== Hydroxyhippuric acid ==

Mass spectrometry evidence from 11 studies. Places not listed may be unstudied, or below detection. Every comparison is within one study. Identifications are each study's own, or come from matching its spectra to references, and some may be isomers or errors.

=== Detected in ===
  blood plasma (Homo sapiens): 2 studies
  uterine fluid (Bos taurus): 1 study
  blood serum (Canis lupus familiaris): 1 study
  liver (Homo sapiens): 1 study
  breast milk (Homo sapiens): 1 study
  urine (Homo sapiens): 1 study
  blood plasma (Mus musculus): 1 study
  feces (Mus musculus): 1 study
  cerebrospinal fluid (Rattus norvegicus): 1 study
  blood serum (Rattus norvegicus): 1 study

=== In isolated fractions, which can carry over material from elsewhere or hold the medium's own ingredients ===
  breast milk, fat fraction (Homo sapiens): 1 study
  breast milk, skim fraction (Homo sapiens): 1 study